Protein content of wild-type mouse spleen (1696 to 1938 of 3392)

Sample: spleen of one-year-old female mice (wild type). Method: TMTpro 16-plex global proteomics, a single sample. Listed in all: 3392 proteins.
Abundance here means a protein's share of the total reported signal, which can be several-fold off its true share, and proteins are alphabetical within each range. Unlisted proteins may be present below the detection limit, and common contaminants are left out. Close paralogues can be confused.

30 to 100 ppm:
* Abhd12 (Lysophosphatidylserine lipase ABHD12) [Q99LR1]
* Abr (Active breakpoint cluster region-related protein) [Q5SSL4]
* Acap2 (Arf-GAP with coiled-coil, ANK repeat and PH domain-containing protein 2) [Q6ZQK5]
* Acp6 (Lysophosphatidic acid phosphatase type 6) [Q8BP40]
* Acsf3 (Malonate--CoA ligase ACSF3, mitochondrial) [Q3URE1]
* Actr1b (Beta-centractin) [Q8R5C5]
* Agk (Acylglycerol kinase, mitochondrial) [Q9ESW4]
* Akap8 (A-kinase anchor protein 8) [Q9DBR0]
* Ampd2 (AMP deaminase 2) [Q9DBT5]
* Ankle2 (Ankyrin repeat and LEM domain-containing protein 2) [Q6P1H6]
* Ano6 (Anoctamin-6) [Q6P9J9]
* Arf6 (ADP-ribosylation factor 6) [P62331]
* Arfgap1 (ADP-ribosylation factor GTPase-activating protein 1) [Q9EPJ9]
* Arl6ip5 (PRA1 family protein 3) [Q8R5J9]
* Arl8a (ADP-ribosylation factor-like protein 8A) [Q8VEH3]
* Armc1 (Armadillo repeat-containing protein 1) [Q9D7A8]
* Asap1 (Arf-GAP with SH3 domain, ANK repeat and PH domain-containing protein 1) [Q9QWY8]
* Atl2 (Atlastin-2) [Q6PA06]
* Atp11c (Phospholipid-transporting ATPase 11C) [Q9QZW0]
* Atp13a1 (Endoplasmic reticulum transmembrane helix translocase) [Q9EPE9]
* Atp5mf (ATP synthase F(0) complex subunit f, mitochondrial) [P56135]
* Bcl2l1 (Bcl-2-like protein 1) [Q64373]
* Camk1 (Calcium/calmodulin-dependent protein kinase type 1) [Q91YS8]
* Casp6 (Caspase-6) [O08738]
* Cbr4 (3-oxoacyl-[acyl-carrier-protein] reductase) [Q91VT4]
* Cc2d1b (Coiled-coil and C2 domain-containing protein 1B) [Q8BRN9]
* Ccar1 (Cell division cycle and apoptosis regulator protein 1) [Q8CH18]
* Ccdc22 (Coiled-coil domain-containing protein 22) [Q9JIG7]
* Ccdc90b (Coiled-coil domain-containing protein 90B, mitochondrial) [Q8C3X2]
* Ccz1 (Vacuolar fusion protein CCZ1 homolog) [Q8C1Y8]
* Cd38 (ADP-ribosyl cyclase/cyclic ADP-ribose hydrolase 1) [P56528]
* Cd81 (CD81 antigen) [P35762]
* Cd82 (CD82 antigen) [P40237]
* Cd9 (CD9 antigen) [P40240]
* Cdc42bpg (Serine/threonine-protein kinase MRCK gamma) [Q80UW5]
* Cdh5 (Cadherin-5) [P55284]
* Cdk5rap3 (CDK5 regulatory subunit-associated protein 3) [Q99LM2]
* Cep170 (Centrosomal protein of 170 kDa) [Q6A065]
* Cggbp1 (CGG triplet repeat-binding protein 1) [Q8BHG9]
* Clasp1 (CLIP-associating protein 1) [Q80TV8]
* Cluh (Clustered mitochondria protein homolog) [Q5SW19]
* Cnpy2 (Protein canopy homolog 2) [Q9QXT0]
* Commd3 (COMM domain-containing protein 3) [Q63829]
* Copg2 (Coatomer subunit gamma-2) [Q9QXK3]
* Cpsf6 (Cleavage and polyadenylation specificity factor subunit 6) [Q6NVF9]
* Cryzl1 (Quinone oxidoreductase-like protein 1) [Q921W4]
* Ctnnbl1 (Beta-catenin-like protein 1) [Q9CWL8]
* Cygb (Cytoglobin) [Q9CX80]
* Cyp4b1 (Cytochrome P450 4B1) [Q64462]
* Dag1 (Dystroglycan 1) [Q62165]
* Dcakd (Dephospho-CoA kinase domain-containing protein) [Q8BHC4]
* Dcun1d1 (DCN1-like protein 1) [Q9QZ73]
* Dguok (Deoxyguanosine kinase, mitochondrial) [Q9QX60]
* Dlgap4 (Disks large-associated protein 4) [B1AZP2]
* Dmtn (Dematin) [Q9WV69]
* Dnajb1 (DnaJ homolog subfamily B member 1) [Q9QYJ3]
* Dnajc7 (DnaJ homolog subfamily C member 7) [Q9QYI3]
* Dpm1 (Dolichol-phosphate mannosyltransferase subunit 1) [O70152]
* Edc4 (Enhancer of mRNA-decapping protein 4) [Q3UJB9]
* Eef1e1 (Eukaryotic translation elongation factor 1 epsilon-1) [Q9D1M4]
* Eefsec (Selenocysteine-specific elongation factor) [Q9JHW4]
* Ehbp1l1 (EH domain-binding protein 1-like protein 1) [Q99MS7]
* Elmo1 (Engulfment and cell motility protein 1) [Q8BPU7]
* Emc8 (ER membrane protein complex subunit 8) [O70378]
* Emd (Emerin) [O08579]
* Eng (Endoglin) [Q63961]
* Enoph1 (Enolase-phosphatase E1) [Q8BGB7]
* Epdr1 (Mammalian ependymin-related protein 1) [Q99M71]
* Erbin (Erbin) [Q80TH2]
* Ethe1 (Persulfide dioxygenase ETHE1, mitochondrial) [Q9DCM0]
* FAM120A (Constitutive coactivator of PPAR-gamma-like protein 1) [Q6A0A9]
* Fam136a (Protein FAM136A) [Q9CR98]
* Fam91a1 (Protein FAM91A1) [Q3UVG3]
* Fam98a (Protein FAM98A) [Q3TJZ6]
* Fcho2 (F-BAR domain only protein 2) [Q3UQN2]
* Fdxr (NADPH:adrenodoxin oxidoreductase, mitochondrial) [Q61578]
* Fkbp15 (FK506-binding protein 15) [Q6P9Q6]
* Fkbp5 (Peptidyl-prolyl cis-trans isomerase FKBP5) [Q64378]
* Flad1 (FAD synthase) [Q8R123]
* Fn3krp (Ketosamine-3-kinase) [Q8K274]
* G3bp2 (Ras GTPase-activating protein-binding protein 2) [P97379]
* Gapvd1 (GTPase-activating protein and VPS9 domain-containing protein 1) [Q6PAR5]
* Gbp3 (Guanylate-binding protein 3) [Q61107]
* Gcat (2-amino-3-ketobutyrate coenzyme A ligase, mitochondrial) [O88986]
* Ggct (Gamma-glutamylcyclotransferase) [Q9D7X8]
* Gigyf2 (GRB10-interacting GYF protein 2) [Q6Y7W8]
* Gmpr (GMP reductase 1) [Q9DCZ1]
* Gna11 (Guanine nucleotide-binding protein subunit alpha-11) [P21278]
* Gpt2 (Alanine aminotransferase 2) [Q8BGT5]
* Gsk3b (Glycogen synthase kinase-3 beta) [Q9WV60]
* Gtf2f2 (General transcription factor IIF subunit 2) [Q8R0A0]
* Guk1 (Guanylate kinase) [Q64520]
* Gyg1 (Glycogenin-1) [Q9R062]
* H1-5 (Histone H1.5) [P43276]
* Hectd3 (E3 ubiquitin-protein ligase HECTD3) [Q3U487]
* Hook3 (Protein Hook homolog 3) [Q8BUK6]
* Htt (Huntingtin) [P42859]
* Inhca (Inhibitor of carbonic anhydrase) [Q9DBD0]
* Ipo4 (Importin-4) [Q8VI75]
* Itgav (Integrin alpha-V) [P43406]
* Jpt1 (Jupiter microtubule associated homolog 1) [P97825]
* Kbtbd11 (Kelch repeat and BTB domain-containing protein 11) [Q8BNW9]
* Kif1a (Kinesin-like protein KIF1A) [P33173]
* Kpna4 (Importin subunit alpha-3) [O35343]
* Kras (GTPase KRas) [P32883]
* Lamtor1 (Ragulator complex protein LAMTOR1) [Q9CQ22]
* Lancl2 (LanC-like protein 2) [Q9JJK2]
* Ldlrap1 (Low density lipoprotein receptor adapter protein 1) [Q8C142]
* Limch1 (LIM and calponin homology domains-containing protein 1) [Q3UH68]
* Lmbrd2 (G-protein coupled receptor-associated protein LMBRD2) [Q8C561]
* Lrrc57 (Leucine-rich repeat-containing protein 57) [Q9D1G5]
* Ltbp1 (Latent-transforming growth factor beta-binding protein 1) [Q8CG19]
* Lypla1 (Acyl-protein thioesterase 1) [P97823]
* Map7d1 (MAP7 domain-containing protein 1) [A2AJI0]
* Mapk14 (Mitogen-activated protein kinase 14) [P47811]
* Mecr (Enoyl-[acyl-carrier-protein] reductase, mitochondrial) [Q9DCS3]
* Memo1 (Protein MEMO1) [Q91VH6]
* Mfge8 (Lactadherin) [P21956]
* Mgll (Monoglyceride lipase) [O35678]
* Mlst8 (Target of rapamycin complex subunit LST8) [Q9DCJ1]
* Mlycd (Malonyl-CoA decarboxylase, mitochondrial) [Q99J39]
* Mpdu1 (Mannose-P-dolichol utilization defect 1 protein) [Q9R0Q9]
* Mta1 (Metastasis-associated protein MTA1) [Q8K4B0]
* Mtch2 (Mitochondrial carrier homolog 2) [Q791V5]
* Mtfr1l (Mitochondrial fission regulator 1-like) [Q9CWE0]
* Mtrex (Exosome RNA helicase MTR4) [Q9CZU3]
* Mvd (Diphosphomevalonate decarboxylase) [Q99JF5]
* Mycbp (c-Myc-binding protein) [Q9EQS3]
* Mydgf (Myeloid-derived growth factor) [Q9CPT4]
* Naa15 (N-alpha-acetyltransferase 15, NatA auxiliary subunit) [Q80UM3]
* Naa50 (N-alpha-acetyltransferase 50) [Q6PGB6]
* Nanp (N-acylneuraminate-9-phosphatase) [Q9CPT3]
* Naprt (Nicotinate phosphoribosyltransferase) [Q8CC86]
* Ncf2 (Neutrophil cytosol factor 2) [O70145]
* Ndrg3 (Protein NDRG3) [Q9QYF9]
* Ndufb8 (NADH dehydrogenase [ubiquinone] 1 beta subcomplex subunit 8, mitochondrial) [Q9D6J5]
* Nfkb2 (Nuclear factor NF-kappa-B p100 subunit) [Q9WTK5]
* Nit1 (Deaminated glutathione amidase) [Q8VDK1]
* Nlrx1 (NLR family member X1) [Q3TL44]
* Nmral1 (NmrA-like family domain-containing protein 1) [Q8K2T1]
* Npepl1 (Probable aminopeptidase NPEPL1) [Q6NSR8]
* Nup210 (Nuclear pore membrane glycoprotein 210) [Q9QY81]
* Nup98 (Nuclear pore complex protein Nup98-Nup96) [Q6PFD9]
* Ociad1 (OCIA domain-containing protein 1) [Q9CRD0]
* Optn (Optineurin) [Q8K3K8]
* P01644 (Ig kappa chain V-V region HP R16.7)
* P01800 (Ig heavy chain V-III region T957)
* Palld (Palladin) [Q9ET54]
* Pdcd10 (Programmed cell death protein 10) [Q8VE70]
* Pdk1 ([Pyruvate dehydrogenase (acetyl-transferring)] kinase isozyme 1, mitochondrial) [Q8BFP9]
* Pdk3 ([Pyruvate dehydrogenase (acetyl-transferring)] kinase isozyme 3, mitochondrial) [Q922H2]
* Pex19 (Peroxisomal biogenesis factor 19) [Q8VCI5]
* Pfdn5 (Prefoldin subunit 5) [Q9WU28]
* Pik3r1 (Phosphatidylinositol 3-kinase regulatory subunit alpha) [P26450]
* Pik3r4 (Phosphoinositide 3-kinase regulatory subunit 4) [Q8VD65]
* Pin1 (Peptidyl-prolyl cis-trans isomerase NIMA-interacting 1) [Q9QUR7]
* Pip4k2c (Phosphatidylinositol 5-phosphate 4-kinase type-2 gamma) [Q91XU3]
* Poglut1 (Protein O-glucosyltransferase 1) [Q8BYB9]
* Poldip2 (Polymerase delta-interacting protein 2) [Q91VA6]
* Ppil1 (Peptidyl-prolyl cis-trans isomerase-like 1) [Q9D0W5]
* Ppp1r12c (Protein phosphatase 1 regulatory subunit 12C) [Q3UMT1]
* Ppp6r1 (Serine/threonine-protein phosphatase 6 regulatory subunit 1) [Q7TSI3]
* Prpf31 (U4/U6 small nuclear ribonucleoprotein Prp31) [Q8CCF0]
* Psmd9 (26S proteasome non-ATPase regulatory subunit 9) [Q9CR00]
* Ptcd3 (Small ribosomal subunit protein mS39) [Q14C51]
* Ptgis (Prostacyclin synthase) [O35074]
* Ptgr1 (Prostaglandin reductase 1) [Q91YR9]
* Ptgs1 (Prostaglandin G/H synthase 1) [P22437]
* Pts (6-pyruvoyl tetrahydrobiopterin synthase) [Q9R1Z7]
* Rab11fip5 (Rab11 family-interacting protein 5) [Q8R361]
* Rab4b (Ras-related protein Rab-4B) [Q91ZR1]
* Rab5b (Ras-related protein Rab-5B) [P61021]
* Rbm22 (Pre-mRNA-splicing factor RBM22) [Q8BHS3]
* Relch (RAB11-binding protein RELCH) [Q148V7]
* Rer1 (Protein RER1) [Q9CQU3]
* Rhot1 (Mitochondrial Rho GTPase 1) [Q8BG51]
* Rhot2 (Mitochondrial Rho GTPase 2) [Q8JZN7]
* Ric8a (Chaperone Ric-8A) [Q3TIR3]
* Rnaseh2a (Ribonuclease H2 subunit A) [Q9CWY8]
* Rpa3 (Replication protein A 14 kDa subunit) [Q9CQ71]
* Rpe (Ribulose-phosphate 3-epimerase) [Q8VEE0]
* Rpl19 (Large ribosomal subunit protein eL19) [P84099]
* S100a13 (Protein S100-A13) [P97352]
* Sar1a (Small COPII coat GTPase SAR1A) [P36536]
* Scrib (Protein scribble homolog) [Q80U72]
* Sdr39u1 (Epimerase family protein SDR39U1) [Q5M8N4]
* Sec23b (Protein transport protein Sec23B) [Q9D662]
* Sec63 (Translocation protein SEC63 homolog) [Q8VHE0]
* Serping1 (Plasma protease C1 inhibitor) [P97290]
* Setd3 (Actin-histidine N-methyltransferase) [Q91WC0]
* Sf1 (Splicing factor 1) [Q64213]
* Sfn (14-3-3 protein sigma) [O70456]
* Sgpl1 (Sphingosine-1-phosphate lyase 1) [Q8R0X7]
* Shank3 (SH3 and multiple ankyrin repeat domains protein 3) [Q4ACU6]
* Sin3a (Paired amphipathic helix protein Sin3a) [Q60520]
* Skap2 (Src kinase-associated phosphoprotein 2) [Q3UND0]
* Skic8 (Superkiller complex protein 8) [Q9ERF3]
* Skt (Sickle tail protein) [A2AQ25]
* Smarca4 (SWI/SNF-related matrix-associated actin-dependent regulator of chromatin subfamily A member 4) [Q3TKT4]
* Smpdl3a (Cyclic GMP-AMP phosphodiesterase SMPDL3A) [P70158]
* Sms (Spermine synthase) [P97355]
* Snrpf (Small nuclear ribonucleoprotein F) [P62307]
* Sort1 (Sortilin) [Q6PHU5]
* Specc1 (Cytospin-B) [Q5SXY1]
* Spg7 (Mitochondrial inner membrane m-AAA protease component paraplegin) [Q3ULF4]
* Src (Proto-oncogene tyrosine-protein kinase Src) [P05480]
* Ssbp1 (Single-stranded DNA-binding protein, mitochondrial) [Q9CYR0]
* Stag2 (Cohesin subunit SA-2) [O35638]
* Stk39 (STE20/SPS1-related proline-alanine-rich protein kinase) [Q9Z1W9]
* Stt3b (Dolichyl-diphosphooligosaccharide--protein glycosyltransferase subunit STT3B) [Q3TDQ1]
* Surf4 (Surfeit locus protein 4) [Q64310]
* Syap1 (Synapse-associated protein 1) [Q9D5V6]
* Sympk (Symplekin) [Q80X82]
* Taok1 (Serine/threonine-protein kinase TAO1) [Q5F2E8]
* Tbca (Tubulin-specific chaperone A) [P48428]
* Thoc3 (THO complex subunit 3) [Q8VE80]
* Timm13 (Mitochondrial import inner membrane translocase subunit Tim13) [P62075]
* Timm8a1 (Mitochondrial import inner membrane translocase subunit Tim8 A) [Q9WVA2]
* Tm9sf3 (Transmembrane 9 superfamily member 3) [Q9ET30]
* Tmed4 (Transmembrane emp24 domain-containing protein 4) [Q8R1V4]
* Tmed9 (Transmembrane emp24 domain-containing protein 9) [Q99KF1]
* Tmem109 (Voltage-gated monoatomic cation channel TMEM109) [Q3UBX0]
* Tmem65 (Transmembrane protein 65) [Q4VAE3]
* Tmx3 (Protein disulfide-isomerase TMX3) [Q8BXZ1]
* Tomm40 (Mitochondrial import receptor subunit TOM40 homolog) [Q9QYA2]
* Tsg101 (Tumor susceptibility gene 101 protein) [Q61187]
* Tuba8 (Tubulin alpha-8 chain) [Q9JJZ2]
* Txnrd2 (Thioredoxin reductase 2, mitochondrial) [Q9JLT4]
* Ube3a (Ubiquitin-protein ligase E3A) [O08759]
* Ubqln2 (Ubiquilin-2) [Q9QZM0]
* Ufc1 (Ubiquitin-fold modifier-conjugating enzyme 1) [Q9CR09]
* Ufl1 (E3 UFM1-protein ligase 1) [Q8CCJ3]
* Uqcr10 (Cytochrome b-c1 complex subunit 9) [Q8R1I1]
* Usp19 (Ubiquitin carboxyl-terminal hydrolase 19) [Q3UJD6]
* Usp24 (Ubiquitin carboxyl-terminal hydrolase 24) [B1AY13]
* Vps18 (Vacuolar protein sorting-associated protein 18 homolog) [Q8R307]
* Washc4 (WASH complex subunit 4) [Q3UMB9]
* Wdr75 (WD repeat-containing protein 75) [Q3U821]
* Wdr82 (WD repeat-containing protein 82) [Q8BFQ4]
* Xrn1 (5'-3' exoribonuclease 1) [P97789]
* Zc3h4 (Zinc finger CCCH domain-containing protein 4) [Q6ZPZ3]
* Zcchc8 (Zinc finger CCHC domain-containing protein 8) [Q9CYA6]
* Zranb2 (Zinc finger Ran-binding domain-containing protein 2) [Q9R020]